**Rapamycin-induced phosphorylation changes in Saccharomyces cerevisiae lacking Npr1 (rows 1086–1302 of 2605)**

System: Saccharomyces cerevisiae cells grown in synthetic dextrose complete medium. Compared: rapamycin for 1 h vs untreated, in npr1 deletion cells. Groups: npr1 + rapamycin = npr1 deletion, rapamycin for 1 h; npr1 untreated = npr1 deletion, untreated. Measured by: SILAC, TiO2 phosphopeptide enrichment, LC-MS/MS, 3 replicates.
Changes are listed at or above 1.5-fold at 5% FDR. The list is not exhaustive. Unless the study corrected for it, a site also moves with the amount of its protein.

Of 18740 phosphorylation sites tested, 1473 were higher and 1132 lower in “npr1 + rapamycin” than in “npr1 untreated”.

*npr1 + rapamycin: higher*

| gene name | residue | accession | name | fold change | same direction in |
| --- | --- | --- | --- | --- | --- |
| YOR062C | S177 | P36025 | Uncharacterized protein YOR062C | 2.2-fold | 3/3 |
| MSC3 | T573 | Q05812 | Meiotic sister-chromatid recombination protein 3 | 2.2-fold | 3/3 |
| CUE5 | S188 | Q08412 | Ubiquitin-binding protein CUE5 | 2.2-fold | 2/2 |
| PMD1 | T726 | P32634 | Negative regulator of sporulation PMD1 | 2.2-fold | 2/2 |
| YER079W | S41 | P40052 | Uncharacterized protein YER079W | 2.2-fold | 3/3 |
| PTR2 | S594 | P32901 | Peptide transporter PTR2 | 2.2-fold | 3/3 |
| TRK1 | S307 | P12685 | High-affinity potassium transport protein | 2.2-fold | 3/3 |
| CYR1 | S66 | P08678 | Adenylate cyclase | 2.2-fold | 3/3 |
| YNL144C | T364 | P53907 | Uncharacterized protein YNL144C | 2.2-fold | 2/2 |
| YLR149C | S89 | Q99296 | Uncharacterized protein YLR149C | 2.2-fold | 3/3 |
| DAL81 | T867 | P21657 | Transcriptional activator protein DAL81 | 2.2-fold | 3/3 |
| APE1 | S191 | P14904 | Vacuolar aminopeptidase 1 | 2.2-fold | 3/3 |
| GZF3 | S24 | P42944 | Protein GZF3 | 2.2-fold | 3/3 |
| NOP8 | S306 | Q08287 | 60S ribosome subunit biogenesis protein NOP8 | 2.2-fold | 3/3 |
| RSF2 | T332 | P46974 | Respiration factor 2 | 2.2-fold | 3/3 |
| NRG1 | S163 | Q03125 | Transcriptional regulator NRG1 | 2.2-fold | 3/3 |
| KIN82 | S269 | P25341 | Serine/threonine-protein kinase KIN82 | 2.2-fold | 3/3 |
| PAN1 | T993 | P32521 | Actin cytoskeleton-regulatory complex protein PAN1 | 2.2-fold | 3/3 |
| YER079W | S39 | P40052 | Uncharacterized protein YER079W | 2.2-fold | 3/3 |
| GZF3 | S25 | P42944 | Protein GZF3 | 2.2-fold | 3/3 |
| YLR419W | T13 | Q06698 | Putative ATP-dependent RNA helicase YLR419W | 2.2-fold | 3/3 |
| GOR1 | S35 | P53839 | Glyoxylate reductase 1 | 2.2-fold | 3/3 |
| YKT6 | S182 | P36015 | Synaptobrevin homolog YKT6 | 2.2-fold | 3/3 |
| GAT1 | S418 | P43574 | Transcriptional regulatory protein GAT1 | 2.2-fold | 3/3 |
| CDC60 | T142 | P26637 | Leucine--tRNA ligase, cytoplasmic | 2.2-fold | 3/3 |
| GGA2 | S182 | P38817 | ADP-ribosylation factor-binding protein GGA2 | 2.2-fold | 3/3 |
| GTS1 | S153 | P40956 | Protein GTS1 | 2.2-fold | 3/3 |
| IST2 | S869 | P38250 | Increased sodium tolerance protein 2 | 2.1-fold | 3/3 |
| ADH1 | T265 | P00330 | Alcohol dehydrogenase 1 | 2.1-fold | 2/2 |
| PPZ1 | T261 | P26570 | Serine/threonine-protein phosphatase PP-Z1 | 2.1-fold | 3/3 |
| NEW1 | T116 | Q08972 | [NU+] prion formation protein 1 | 2.1-fold | 3/3 |
| SEC16 | S1778 | P48415 | COPII coat assembly protein SEC16 | 2.1-fold | 3/3 |
| SPA2 | S227 | P23201 | Protein SPA2 | 2.1-fold | 3/3 |
| NOT5 | S302 | Q12514 | General negative regulator of transcription subunit 5 | 2.1-fold | 3/3 |
| YBR085C-A | S15 | O43137 | Uncharacterized protein YBR085C-A | 2.1-fold | 3/3 |
| SEC31 | S1053 | P38968 | Protein transport protein SEC31 | 2.1-fold | 3/3 |
| IES1 | S555 | P43579 | Ino eighty subunit 1 | 2.1-fold | 3/3 |
| DAL81 | S182 | P21657 | Transcriptional activator protein DAL81 | 2.1-fold | 3/3 |
| HOL1 | T288 | P53389 | Protein HOL1 | 2.1-fold | 3/3 |
| YDR387C | S296 | Q04162 | Probable metabolite transport protein YDR387C | 2.1-fold | 2/2 |
| MAF1 | S180 | P41910 | Repressor of RNA polymerase III transcription MAF1 | 2.1-fold | 2/2 |
| KSP1 | S883 | P38691 | Serine/threonine-protein kinase KSP1 | 2.1-fold | 3/3 |
| WSC4 | S500 | P38739 | Cell wall integrity and stress response component 4 | 2.1-fold | 3/3 |
| STU1 | S584 | P38198 | Protein STU1 | 2.1-fold | 2/2 |
| RSC2 | S682 | Q06488 | Chromatin structure-remodeling complex subunit RSC2 | 2.1-fold | 3/3 |
| PIG2 | S296 | P40187 | GSY2-interacting protein PIG2 | 2.1-fold | 3/3 |
| GPD1 | S27 | Q00055 | Glycerol-3-phosphate dehydrogenase [NAD(+)] 1 | 2.1-fold | 3/3 |
| PMD1 | S722 | P32634 | Negative regulator of sporulation PMD1 | 2.1-fold | 3/3 |
| GSY2 | S655 | P27472 | Glycogen [starch] synthase isoform 2 | 2.1-fold | 3/3 |
| AVT1 | S71 | P47082 | Vacuolar amino acid transporter 1 | 2.1-fold | 3/3 |
| LSG1 | T607 | P53145 | Large subunit GTPase 1 | 2.1-fold | 3/3 |
| PTK2 | T745 | P47116 | Serine/threonine-protein kinase PTK2/STK2 | 2.1-fold | 3/3 |
| PKH1 | T61 | Q03407 | Serine/threonine-protein kinase PKH1 | 2.1-fold | 2/2 |
| TSL1 | S216 | P38427 | Trehalose synthase complex regulatory subunit TSL1 | 2.1-fold | 2/2 |
| SET1 | T659 | P38827 | Histone-lysine N-methyltransferase, H3 lysine-4 specific | 2.1-fold | 3/3 |
| PTK2 | S587 | P47116 | Serine/threonine-protein kinase PTK2/STK2 | 2.1-fold | 3/3 |
| ATG9 | S787 | Q12142 | Autophagy-related protein 9 | 2.1-fold | 3/3 |
| KIN82 | S206 | P25341 | Serine/threonine-protein kinase KIN82 | 2.1-fold | 3/3 |
| TPO4 | S602 | Q12256 | Polyamine transporter 4 | 2.1-fold | 3/3 |
| MBB1 | S102 | P39534 | Uncharacterized protein MBB1 | 2.1-fold | 2/2 |
| SRL3 | S172 | P36167 | Protein SRL3 | 2.1-fold | 3/3 |
| STP4 | T191 | Q07351 | Zinc finger protein STP4 | 2.1-fold | 3/3 |
| DCP2 | S747 | P53550 | m7GpppN-mRNA hydrolase | 2.1-fold | 3/3 |
| VMA1 | S1028 | P17255 | V-type proton ATPase catalytic subunit A | 2.1-fold | 3/3 |
| GAL11 | S746 | P19659 | Mediator of RNA polymerase II transcription subunit 15 | 2.1-fold | 3/3 |
| OPI10 | S164 | Q08202 | Protein OPI10 | 2.1-fold | 2/2 |
| TPS2 | T583 | P31688 | Trehalose-phosphatase | 2.1-fold | 2/2 |
| TOP2 | T1314 | P06786 | DNA topoisomerase 2 | 2.1-fold | 3/3 |
| AVT1 | S35 | P47082 | Vacuolar amino acid transporter 1 | 2.1-fold | 3/3 |
| ARA1 | T333 | P38115 | D-arabinose dehydrogenase [NAD(P)+] heavy chain | 2.1-fold | 3/3 |
| PKH1 | S491 | Q03407 | Serine/threonine-protein kinase PKH1 | 2.1-fold | 2/2 |
| SKY1 | S72 | Q03656 | Serine/threonine-protein kinase SKY1 | 2.1-fold | 2/2 |
| SEC2 | T405 | P17065 | Rab guanine nucleotide exchange factor SEC2 | 2.1-fold | 2/2 |
| PTK2 | T700 | P47116 | Serine/threonine-protein kinase PTK2/STK2 | 2.1-fold | 3/3 |
| DCP2 | S725 | P53550 | m7GpppN-mRNA hydrolase | 2.1-fold | 3/3 |
| TOP2 | S1392 | P06786 | DNA topoisomerase 2 | 2.1-fold | 3/3 |
| SSK1 | S587 | Q07084 | Osmolarity two-component system protein SSK1 | 2.1-fold | 2/2 |
| PTK2 | S13 | P47116 | Serine/threonine-protein kinase PTK2/STK2 | 2.1-fold | 3/3 |
| RGA2 | S324 | Q06407 | Rho-type GTPase-activating protein 2 | 2.1-fold | 2/2 |
| SMY2 | S88 | P32909 | Protein SMY2 | 2.1-fold | 2/2 |
| MPC54 | S453 | Q08550 | Meiotic plaque component protein 54 | 2.1-fold | 2/2 |
| YBL086C | S277 | P38177 | Uncharacterized protein YBL086C | 2.1-fold | 2/2 |
| YNL195C | S87 | P40168 | Uncharacterized protein YNL195C | 2.1-fold | 3/3 |
| CMR1 | S99 | Q12510 | DNA damage-binding protein CMR1 | 2.1-fold | 3/3 |
| CRN1 | T517 | Q06440 | Coronin-like protein | 2.1-fold | 3/3 |
| SPC29 | S183 | P33419 | Spindle pole component 29 | 2.1-fold | 3/3 |
| PTK2 | S57 | P47116 | Serine/threonine-protein kinase PTK2/STK2 | 2.1-fold | 3/3 |
| HAL1 | T234 | Q01766 | Halotolerance protein HAL1 | 2.1-fold | 3/3 |
| TSL1 | S192 | P38427 | Trehalose synthase complex regulatory subunit TSL1 | 2.1-fold | 3/3 |
| HAL5 | S160 | P38970 | Serine/threonine-protein kinase HAL5 | 2.1-fold | 3/3 |
| PPZ1 | S194 | P26570 | Serine/threonine-protein phosphatase PP-Z1 | 2.1-fold | 3/3 |
| SAP1 | S426 | P39955 | Protein SAP1 | 2-fold | 3/3 |
| YKL075C | S163 | P36083 | Uncharacterized protein YKL075C | 2-fold | 3/3 |
| VSB1 | S42 | P53273 | Vacuolar basic amino acid transporter VSB1 | 2-fold | 3/3 |
| SND1 | T740 | Q04007 | SRP-independent targeting protein 1 | 2-fold | 3/3 |
| BUR6 | T75 | P40096 | Negative cofactor 2 complex subunit alpha | 2-fold | 2/2 |
| PCL7 | S69 | P40186 | PHO85 cyclin-7 | 2-fold | 3/3 |
| TIF35 | S177 | Q04067 | Eukaryotic translation initiation factor 3 subunit G | 2-fold | 2/2 |
| MPS2 | T147 | P53159 | Monopolar spindle protein 2 | 2-fold | 2/2 |
| YNL115C | S222 | P53925 | Uncharacterized vacuolar membrane protein YNL115C | 2-fold | 2/2 |
| UBX6 | S369 | P47049 | UBX domain-containing protein 6 | 2-fold | 3/3 |
| GCD2 | S127 | P12754 | Translation initiation factor eIF2B subunit delta | 2-fold | 2/2 |
| IGO1 | S64 | P53897 | mRNA stability protein IGO1 | 2-fold | 3/3 |
| GIS1 | S373 | Q03833 | Transcriptional activator/repressor GIS1 | 2-fold | 3/3 |
| TDA1 | S383 | Q03533 | Serine/threonine-protein kinase TDA1 | 2-fold | 3/3 |
| BNI5 | S328 | P53890 | Bud neck protein 5 | 2-fold | 3/3 |
| SEC31 | T1050 | P38968 | Protein transport protein SEC31 | 2-fold | 3/3 |
| GZF3 | S330 | P42944 | Protein GZF3 | 2-fold | 3/3 |

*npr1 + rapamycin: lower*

| gene name | residue | accession | protein name | fold change | same direction in |
| --- | --- | --- | --- | --- | --- |
| AIR1 | S25 | P40507 | Protein AIR1 | 1.9-fold | 3/3 |
| SER33 | S4 | P40510 | D-3-phosphoglycerate dehydrogenase 2 | 1.9-fold | 3/3 |
| SEC16 | S674 | P48415 | COPII coat assembly protein SEC16 | 1.9-fold | 3/3 |
| UBP1 | S653 | P25037 | Ubiquitin carboxyl-terminal hydrolase 1 | 1.9-fold | 2/2 |
| GYP5 | S819 | Q12344 | GTPase-activating protein GYP5 | 1.9-fold | 3/3 |
| CDC1 | S7 | P40986 | Cell division control protein 1 | 1.9-fold | 3/3 |
| NAM8 | S275 | Q00539 | Protein NAM8 | 1.9-fold | 3/3 |
| IKI3 | S218 | Q06706 | Elongator complex protein 1 | 1.9-fold | 2/2 |
| RHO3 | S7 | Q00245 | GTP-binding protein RHO3 | 1.9-fold | 3/3 |
| YNL050C | S113 | P53952 | Uncharacterized protein YNL050C | 1.9-fold | 3/3 |
| PHO90 | T93 | P39535 | Low-affinity phosphate transporter PHO90 | 1.9-fold | 3/3 |
| AVT4 | S48 | P50944 | Vacuolar amino acid transporter 4 | 1.9-fold | 3/3 |
| CDH1 | S47 | P53197 | APC/C activator protein CDH1 | 1.9-fold | 2/2 |
| IMH1 | S6 | Q06704 | Golgin IMH1 | 1.9-fold | 2/2 |
| YEL043W | S930 | P32618 | Uncharacterized protein YEL043W | 1.9-fold | 3/3 |
| STE20 | S291 | Q03497 | Serine/threonine-protein kinase STE20 | 1.9-fold | 3/3 |
| BFR2 | T348 | Q06631 | Protein BFR2 | 1.9-fold | 2/2 |
| VTS1 | S137 | Q08831 | RNA-binding protein VTS1 | 1.9-fold | 3/3 |
| CYR1 | S114 | P08678 | Adenylate cyclase | 1.9-fold | 3/3 |
| AVO1 | S78 | Q08236 | Target of rapamycin complex 2 subunit AVO1 | 1.9-fold | 3/3 |
| HLR1 | S53 | Q04429 | Protein HLR1 | 1.9-fold | 3/3 |
| TDA3 | S440 | P38758 | Putative oxidoreductase TDA3 | 1.9-fold | 2/2 |
| HLR1 | S98 | Q04429 | Protein HLR1 | 1.9-fold | 3/3 |
| ATG13 | S454 | Q06628 | Autophagy-related protein 13 | 1.9-fold | 3/3 |
| GCD11 | S121 | P32481 | Eukaryotic translation initiation factor 2 subunit gamma | 1.9-fold | 2/2 |
| MMR1 | S414 | Q06324 | Mitochondrial MYO2 receptor-related protein 1 | 1.9-fold | 3/3 |
| MSB1 | T822 | P21339 | Morphogenesis-related protein MSB1 | 1.9-fold | 3/3 |
| VBA4 | S27 and/or T30 | Q04602 | Vacuolar basic amino acid transporter 4 | 1.9-fold | 2/2 |
| DCK1 | S1849 | Q06409 | DOCK-like protein 1 | 1.9-fold | 3/3 |
| SFB3 | S105 | P38810 | SED5-binding protein 3 | 1.9-fold | 3/3 |
| TUS1 | S126 | Q06412 | Rho1 guanine nucleotide exchange factor TUS1 | 1.9-fold | 3/3 |
| CDC20 | S24 | P26309 | APC/C activator protein CDC20 | 1.9-fold | 3/3 |
| SAK1 | S732 | P38990 | SNF1-activating kinase 1 | 1.9-fold | 3/3 |
| MSG5 | S98 | P38590 | Tyrosine-protein phosphatase MSG5 | 1.9-fold | 3/3 |
| RPA34 | S60 | P47006 | DNA-directed RNA polymerase I subunit RPA34 | 1.9-fold | 3/3 |
| MHP1 | S1201 | P43638 | MAP-homologous protein 1 | 1.9-fold | 2/2 |
| HOS4 | S690 | P40480 | Protein HOS4 | 1.9-fold | 3/3 |
| YMR102C | S750 | Q03177 | WD repeat-containing protein YMR102C | 1.9-fold | 3/3 |
| IGO2 | S106 | Q9P305 | mRNA stability protein IGO2 | 1.9-fold | 3/3 |
| SFL1 | S208 | P20134 | Flocculation suppression protein | 1.9-fold | 3/3 |
| GIN4 | S673 | Q12263 | Serine/threonine-protein kinase GIN4 | 1.9-fold | 3/3 |
| VPS64 | S36 | Q03944 | Vacuolar protein sorting-associated protein 64 | 1.9-fold | 3/3 |
| FUI1 | T61 | P38196 | Uridine permease | 1.9-fold | 3/3 |
| NUP53 | S95 | Q03790 | Nucleoporin NUP53 | 1.9-fold | 2/2 |
| GLN3 | S395 | P18494 | Nitrogen regulatory protein GLN3 | 1.9-fold | 3/3 |
| RGA1 | S537 | P39083 | Rho-type GTPase-activating protein 1 | 1.9-fold | 2/2 |
| HSP26 | S2 | P15992 | Heat shock protein 26 | 1.9-fold | 3/3 |
| SYT1 | T388 | Q06836 | Arf guanine nucleotide exchange factor SYT1 | 1.9-fold | 2/2 |
| SNF1 | T210 | P06782 | Carbon catabolite-derepressing protein kinase | 1.9-fold | 3/3 |
| CLA4 | S29 | P48562 | Serine/threonine-protein kinase CLA4 | 1.9-fold | 2/2 |
| STE3 | S439 | P06783 | Pheromone a factor receptor | 1.9-fold | 3/3 |
| SEC16 | S2139 | P48415 | COPII coat assembly protein SEC16 | 1.9-fold | 3/3 |
| MMR1 | S57 | Q06324 | Mitochondrial MYO2 receptor-related protein 1 | 1.9-fold | 3/3 |
| PIB2 | S399 | P53191 | Glutamine sensor PIB2 | 1.9-fold | 3/3 |
| YHL008C | S506 | P38750 | Uncharacterized transporter YHL008C | 1.9-fold | 3/3 |
| NUP1 | S11 | P20676 | Nucleoporin NUP1 | 1.9-fold | 3/3 |
| SPT21 | T747 | P35209 | Protein SPT21 | 1.8-fold | 2/2 |
| TCO89 | S138 | Q08921 | Target of rapamycin complex 1 subunit TCO89 | 1.8-fold | 3/3 |
| SYH1 | S717 | Q02875 | SMY2 homolog 2 | 1.8-fold | 3/3 |
| RRS1 | S138 | Q08746 | Regulator of ribosome biosynthesis | 1.8-fold | 3/3 |
| CRM2 | S77 | Q12275 | Homeostatic regulator of DAG | 1.8-fold | 3/3 |
| YNL234W | T368 | P53857 | Uncharacterized globin-like protein YNL234W | 1.8-fold | 2/2 |
| YEL1 | S284 | P34225 | Guanine-nucleotide exchange factor YEL1 | 1.8-fold | 2/2 |
| SFL1 | S582 | P20134 | Flocculation suppression protein | 1.8-fold | 3/3 |
| VPS27 | S277 | P40343 | Vacuolar protein sorting-associated protein 27 | 1.8-fold | 3/3 |
| RGP1 | S357 | P16664 | Guanine nucleotide exchange factor subunit RGP1 | 1.8-fold | 3/3 |
| RPC53 | S178 | P25441 | DNA-directed RNA polymerase III subunit RPC4 | 1.8-fold | 3/3 |
| NPR2 | S364 | P39923 | Nitrogen permease regulator 2 | 1.8-fold | 3/3 |
| AGE2 | S231 | P40529 | ADP-ribosylation factor GTPase-activating protein effector protein 2 | 1.8-fold | 3/3 |
| NUT1 | S268 | P53114 | Mediator of RNA polymerase II transcription subunit 5 | 1.8-fold | 3/3 |
| ALR1 | S311 | Q08269 | Magnesium transporter ALR1 | 1.8-fold | 3/3 |
| BDP1 | S200 | P46678 | Transcription factor TFIIIB component B'' | 1.8-fold | 2/2 |
| BDF2 | S57 | Q07442 | Bromodomain-containing factor 2 | 1.8-fold | 3/3 |
| AMN1 | S8 | P38285 | Antagonist of mitotic exit network protein 1 | 1.8-fold | 3/3 |
| SQS1 | S345 | P53866 | Protein SQS1 | 1.8-fold | 3/3 |
| DRE2 | S158 | P36152 | Fe-S cluster assembly protein DRE2 | 1.8-fold | 3/3 |
| MAK11 | S380 | P20484 | Protein MAK11 | 1.8-fold | 3/3 |
| FAB1 | T1818 | P34756 | 1-phosphatidylinositol 3-phosphate 5-kinase FAB1 | 1.8-fold | 3/3 |
| SNF3 | S743 | P10870 | Low glucose sensor SNF3 | 1.8-fold | 2/2 |
| ALK2 | S231 | P32789 | Serine/threonine-protein kinase Haspin homolog ALK2 | 1.8-fold | 3/3 |
| MNR2 | S472 | P35724 | Manganese resistance protein MNR2 | 1.8-fold | 3/3 |
| SPP2 | S139 | Q02521 | Pre-mRNA-splicing factor SPP2 | 1.8-fold | 2/2 |
| WTM1 | T10 | Q12363 | Transcriptional modulator WTM1 | 1.8-fold | 2/2 |
| GDS1 | S359 | P41913 | Protein GDS1 | 1.8-fold | 3/3 |
| SGT2 | S278 | Q12118 | Small glutamine-rich tetratricopeptide repeat-containing protein 2 | 1.8-fold | 3/3 |
| RPT6 | S70 | Q01939 | 26S proteasome regulatory subunit 8 homolog | 1.8-fold | 2/2 |
| SUT1 | S137 | P53032 | Sterol uptake protein 1 | 1.8-fold | 3/3 |
| BAS1 | S700 | P22035 | Myb-like DNA-binding protein BAS1 | 1.8-fold | 2/2 |
| STP2 | S143 | P38704 | Transcription factor STP2 | 1.8-fold | 3/3 |
| INN1 | S392 | P53901 | Ingression protein 1 | 1.8-fold | 3/3 |
| TAP42 | S251 | Q04372 | Type 2A phosphatase-associated protein 42 | 1.8-fold | 3/3 |
| CAB3 | S139 | P36076 | Coenzyme A biosynthesis protein 3 | 1.8-fold | 3/3 |
| FUN30 | S20 | P31380 | ATP-dependent helicase FUN30 | 1.8-fold | 3/3 |
| SPA2 | S575 | P23201 | Protein SPA2 | 1.8-fold | 3/3 |
| SSN2 | T453 | P38931 | Mediator of RNA polymerase II transcription subunit 13 | 1.8-fold | 3/3 |
| FPK1 | S137 | P53739 | Flippase kinase 1 | 1.8-fold | 2/2 |
| HXT3 | S26 | P32466 | Low-affinity glucose transporter HXT3 | 1.8-fold | 3/3 |
| FUR4 | S6 | P05316 | Uracil permease | 1.8-fold | 3/3 |
| NUT1 | S257 | P53114 | Mediator of RNA polymerase II transcription subunit 5 | 1.8-fold | 3/3 |
| MRD1 | S248 | Q06106 | Multiple RNA-binding domain-containing protein 1 | 1.8-fold | 3/3 |
| COF1 | S2 | Q03048 | Cofilin | 1.8-fold | 3/3 |
| SSZ1 | S267 | P38788 | Ribosome-associated complex subunit SSZ1 | 1.8-fold | 2/2 |
| JJJ1 | S393 | P53863 | J protein JJJ1 | 1.8-fold | 3/3 |
| BUD3 | S966 | P25558 | Bud site selection protein 3 | 1.8-fold | 2/2 |
| GAL11 | S810 | P19659 | Mediator of RNA polymerase II transcription subunit 15 | 1.8-fold | 3/3 |
| VBA4 | S160 | Q04602 | Vacuolar basic amino acid transporter 4 | 1.8-fold | 3/3 |
| ECM16 | S125 | Q04217 | Probable ATP-dependent RNA helicase DHR1 | 1.8-fold | 3/3 |
| FAR1 | S297 | P21268 | Cyclin-dependent kinase inhibitor FAR1 | 1.8-fold | 3/3 |
| KSP1 | S795 | P38691 | Serine/threonine-protein kinase KSP1 | 1.8-fold | 2/2 |